Title: BAIAP3, BAI1-associated protein 3 in Homo sapiens

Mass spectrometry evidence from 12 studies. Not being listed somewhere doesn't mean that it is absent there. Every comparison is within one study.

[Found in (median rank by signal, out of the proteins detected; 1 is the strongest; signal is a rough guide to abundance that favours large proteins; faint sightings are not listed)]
- CA1 region of hippocampus	#380 of 5300 (1 study)
- iPSC-derived cortical neurons	#810 of 4600 (1 study)
- temporal cortex	#1600 of 4300 (1 study)
- hippocampus	#1800 of 5000 (2 studies, 300 to 3200)
- perirhinal cortex	#1900 of 4900 (1 study)
- prefrontal cortex	#3000 of 8500 (1 study)
- entorhinal cortex	#2300 of 4800 (1 study)
- substantia nigra	#2600 of 5200 (1 study)
- vertebra	#3100 of 5700 (1 study)
- skull	#3200 of 5100 (1 study)

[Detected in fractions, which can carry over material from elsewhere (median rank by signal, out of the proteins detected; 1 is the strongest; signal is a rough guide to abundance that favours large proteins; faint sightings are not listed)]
- blood serum, depleted of abundant proteins	#140 of 980 (2 studies, 120 to 170)
- blood plasma, depleted of abundant proteins	#420 of 3300 (2 studies, 98 to 740)

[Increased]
- day 3 vs day 0 of neuronal induction, 2D culture, in human ReNcell neural stem cells differentiated into neurons: 2.4-fold (n=2)
- day 8 vs day 0 of neuronal induction, 2D culture, in human ReNcell neural stem cells differentiated into neurons: 4-fold (n=2)
- day 18 vs day 0 of neuronal induction, 2D culture, in human ReNcell neural stem cells differentiated into neurons: 6.3-fold (n=2)
- day 3 vs day 0 of neuronal induction, 3D culture, in human ReNcell neural stem cells differentiated into neurons: 3.5-fold (n=2); this study has 2 more such comparisons

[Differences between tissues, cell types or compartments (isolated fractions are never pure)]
- skull vs pelvis, in Homo sapiens: 2-fold higher (n=15)